Canis lupus CLIC6 Chloride intracellular channel protein

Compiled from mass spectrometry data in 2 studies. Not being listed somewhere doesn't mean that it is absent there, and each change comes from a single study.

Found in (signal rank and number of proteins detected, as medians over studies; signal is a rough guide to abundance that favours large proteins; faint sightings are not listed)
- endothelial colony-forming cells: no. 4100 of 7200 (1 study)

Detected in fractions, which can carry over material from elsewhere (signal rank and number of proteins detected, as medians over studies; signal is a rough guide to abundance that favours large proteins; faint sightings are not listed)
- cerebrospinal fluid, extracellular vesicles: no. 180 of 1300 (1 study)

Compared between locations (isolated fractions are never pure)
- pooled cerebrospinal fluid from dogs | SEC fraction 3 vs SEC fraction 4 | 9.1-fold higher (n=3)
- pooled cerebrospinal fluid from dogs | SEC fraction 3 vs SEC fraction 5 | 87-fold higher (n=3)